== Plasma proteome of female koalas (Phascolarctos cinereus) on the day of GnRH agonist injection ==

Blood plasma was taken from adult female koalas on the day they received an injection of buserelin, a GnRH agonist that triggers ovulation without mating or contact with a male. Koalas normally ovulate only in response to mating, so this treatment produces a luteal phase with no chance of an embryo and serves as a non-pregnant reference. The plasma was digested and analysed without removing the most abundant proteins, because depletion reagents are not available for koalas.

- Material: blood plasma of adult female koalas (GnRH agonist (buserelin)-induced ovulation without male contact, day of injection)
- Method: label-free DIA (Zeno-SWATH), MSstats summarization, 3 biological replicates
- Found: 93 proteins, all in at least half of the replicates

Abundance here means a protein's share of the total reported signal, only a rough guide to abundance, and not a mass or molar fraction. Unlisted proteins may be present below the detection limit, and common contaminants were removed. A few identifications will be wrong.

- Albumin (LOC110209798)  490000 ppm
- Albumin (LOC110204049)  180000 ppm
- Histidine-rich glycoprotein (HRG)  110000 ppm
- Hemoglobin subunit beta (LOC110195022)  28000 ppm
- Apolipoprotein A-I (APOA1)  28000 ppm
- Alpha-2-HS-glycoprotein (AHSG)  18000 ppm
- LOW QUALITY PROTEIN: hemoglobin subunit alpha-like (LOC110222002)  13000 ppm
- Fibrinogen gamma chain (FGG)  13000 ppm
- Fibrinogen beta chain (FGB)  9500 ppm
- Fibrinogen alpha chain (FGA)  9100 ppm
- Lactotransferrin-like (LOC110208182)  8500 ppm
- Venom metalloproteinase inhibitor DM43-like isoform X1 (LOC110197834)  7600 ppm
- Alpha-2-macroglobulin (A2M)  6300 ppm
- Vitamin D-binding protein (GC)  3500 ppm
- Alpha-1-antiproteinase-like isoform X2 (LOC110220791)  3300 ppm
- Complement C3 (C3)  3300 ppm
- CD5 antigen-like (CD5L)  2500 ppm
- Hemopexin (HPX)  1800 ppm
- Pulmonary surfactant-associated protein A (LOC110201601)  1600 ppm
- Calcium-activated chloride channel regulator 1 (LOC110209957)  1300 ppm
- Complement C4-A (C4A)  1100 ppm
- Gelsolin (GSN)  1100 ppm
- C4b-binding protein alpha chain (C4BPA)  990 ppm
- Plasminogen (PLG)  980 ppm
- Calcium-activated chloride channel regulator 1-like (LOC110204223)  910 ppm
- Inter-alpha-trypsin inhibitor heavy chain H4-like (LOC110197543)  810 ppm
- Complement factor B (CFB)  640 ppm
- Vitronectin (VTN)  580 ppm
- Inter-alpha-trypsin inhibitor heavy chain H2 (ITIH2)  580 ppm
- Apolipoprotein B-100 isoform X1 (APOB)  560 ppm
- Apolipoprotein C-IV (APOC4)  560 ppm
- Complement factor H-like isoform X1 (LOC110197677)  540 ppm
- Alpha-2-antiplasmin (SERPINF2)  540 ppm
- Uncharacterized protein LOC110220836 (LOC110220836)  480 ppm
- Beta-2-glycoprotein 1 (APOH)  460 ppm
- Inter-alpha-trypsin inhibitor heavy chain H3 (ITIH3)  460 ppm
- Complement factor I isoform X1 (CFI)  450 ppm
- Apolipoprotein E (APOE)  430 ppm
- Fibronectin (FN1)  400 ppm
- Prothrombin (F2)  390 ppm
- Retinol-binding protein (RBP4)  330 ppm
- Haptoglobin (LOC110192397)  320 ppm
- Heparin cofactor 2 (SERPIND1)  300 ppm
- Inter-alpha-trypsin inhibitor heavy chain H1 (ITIH1)  290 ppm
- Zinc finger SWIM domain-containing protein 8 isoform X1 (ZSWIM8)  290 ppm
- Apolipoprotein C-III (APOC3)  280 ppm
- Clusterin (CLU)  250 ppm
- Cadherin EGF LAG seven-pass G-type receptor 3 (CELSR3)  240 ppm
- TLR4 interactor with leucine rich repeats (TRIL)  220 ppm, found in 2 of 3
- Kininogen-1 isoform X1 (KNG1)  220 ppm
- Coagulation factor XII (F12)  220 ppm
- V(D)J recombination-activating protein 1 (RAG1)  210 ppm, found in 2 of 3
- Vitamin K-dependent protein S (PROS1)  210 ppm
- Complement component C9 (C9)  210 ppm
- LOW QUALITY PROTEIN: plasma kallikrein-like (LOC110204628)  200 ppm
- Ceruloplasmin (LOC110204790)  170 ppm
- Transthyretin (TTR)  160 ppm
- Uncharacterized protein C3orf62 homolog isoform X1 (CUNH3orf62)  160 ppm, found in 2 of 3
- Integrin beta-like protein 1 (ITGBL1)  160 ppm, found in 2 of 3
- Protein AMBP (AMBP)  150 ppm
- Carbonic anhydrase (CA2)  150 ppm, found in 2 of 3
- Plasma kallikrein-like isoform X1 (LOC110204309)  140 ppm
- LOW QUALITY PROTEIN: complement C5 (C5)  130 ppm
- Carboxylic ester hydrolase (LOC110210450)  120 ppm
- Plasma protease C1 inhibitor (SERPING1)  120 ppm
- CCR4-NOT transcription complex subunit 1 (CNOT1)  120 ppm, found in 2 of 3
- LOW QUALITY PROTEIN: actin, cytoplasmic type 5-like (LOC110214034)  110 ppm, found in 2 of 3
- Leucine-rich alpha-2-glycoprotein (LRG1)  100 ppm
- Apolipoprotein C-I isoform X1 (APOC1)  97 ppm
- Protein Z-dependent protease inhibitor isoform X1 (SERPINA10)  95 ppm
- C4b-binding protein beta chain isoform X1 (C4BPB)  95 ppm, found in 2 of 3
- Fibulin-1 (FBLN1)  85 ppm
- Complement component C7 (C7)  81 ppm
- Coagulation factor V (F5)  76 ppm
- Carboxypeptidase B2 (CPB2)  65 ppm
- Sulfhydryl oxidase (QSOX1)  62 ppm
- Plexin-B2 (PLXNB2)  59 ppm
- 3-oxo-5-alpha-steroid 4-dehydrogenase (SRD5A2)  55 ppm
- Receptor protein-tyrosine kinase (EGFR)  49 ppm
- Lumican (LUM)  49 ppm, found in 2 of 3
- complement subcomponent C1r (C1R)  41 ppm
- Alpha-1-antichymotrypsin-like (LOC110220921)  40 ppm, found in 2 of 3
- LOW QUALITY PROTEIN: selenoprotein P (SELENOP)  38 ppm
- Lipopolysaccharide-binding protein (LOC110211440)  34 ppm, found in 2 of 3
- Coiled-coil domain-containing protein 68 (CCDC68)  34 ppm
- Coagulation factor XIII A chain (F13A1)  27 ppm, found in 2 of 3
- Complement C1q subcomponent subunit B (C1QB)  26 ppm, found in 2 of 3
- Complement component C6 (C6)  25 ppm, found in 2 of 3
- LOW QUALITY PROTEIN: inter-alpha-trypsin inhibitor heavy chain H4-like (LOC110197545)  21 ppm, found in 2 of 3
- DNA-binding protein RFX6 (RFX6)  19 ppm, found in 2 of 3
- Carboxypeptidase N catalytic chain (CPN1)  18 ppm, found in 2 of 3
- Complement C1q subcomponent subunit C (C1QC)  13 ppm, found in 2 of 3
- Serine protease HGFAC (HGFAC)  10 ppm

Because the plasma was not depleted, two albumin forms lead the list, followed by histidine-rich glycoprotein, apolipoprotein A-I, alpha-2-HS-glycoprotein and the three fibrinogen chains, a typical mammalian plasma profile. Hemoglobin beta and alpha chains rank high, which points to some red-cell lysis during sampling. A venom metalloproteinase inhibitor DM43-like protein also appears among the more abundant rows; serum proteins of this family are known from marsupials.